**ufm-1, Ubiquitin-fold modifier 1, Caenorhabditis elegans [P34661]**

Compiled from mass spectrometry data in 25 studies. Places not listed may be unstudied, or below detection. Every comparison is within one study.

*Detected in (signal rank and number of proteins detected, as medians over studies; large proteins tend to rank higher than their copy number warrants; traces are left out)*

adult worm; no. 580 of 2100 (1 study)
whole animal; no. 940 of 4700 (4 studies, 860 to 1700)
whole organism; no. 910 of 4100 (6 studies, 630 to 2000)
whole body; no. 1100 of 5100 (7 studies, 610 to 2700)
dauer larva; no. 1000 of 3100 (1 study)
embryo; no. 830 of 1900 (1 study)
larva; no. 1200 of 3300 (1 study)
L4 larva; no. 1300 of 3800 (2 studies, 1100 to 1400)
intestine; no. 960 of 2100 (1 study)
gonad; no. 1300 of 2500 (1 study)
young adult; no. 2400 of 5200 (2 studies, 1800 to 3100)

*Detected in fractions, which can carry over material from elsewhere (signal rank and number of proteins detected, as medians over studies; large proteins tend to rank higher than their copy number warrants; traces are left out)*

whole-animal lysate, soluble fraction; no. 800 of 4000 (1 study)

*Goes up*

insoluble fraction of lysate from non-synchronized hsp-17 deletion Caenorhabditis elegans heated at 37 °C; added Sip1 vs no added chaperone: 2.8-fold (n=4)
whole adult C. elegans worms; day 5 vs day 1 of adulthood, wild type: 1.5-fold (n=4)
whole adult C. elegans worms; daf-2(e1370) vs wild type, both at day 15 of adulthood: 2-fold (n=4)

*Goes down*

whole adult C. elegans worms; day 15 vs day 1 of adulthood, wild type: 1.7-fold (n=4)

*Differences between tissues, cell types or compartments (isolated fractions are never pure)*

Caenorhabditis elegans; gonad vs intestine, single-worm tissue: 2.3-fold lower (n=6)
Caenorhabditis elegans; gonad vs intestine, tissue pooled from five worms: 2.4-fold lower (n=4)
Caenorhabditis elegans; gonad vs intestine: 1.9-fold lower (n=3)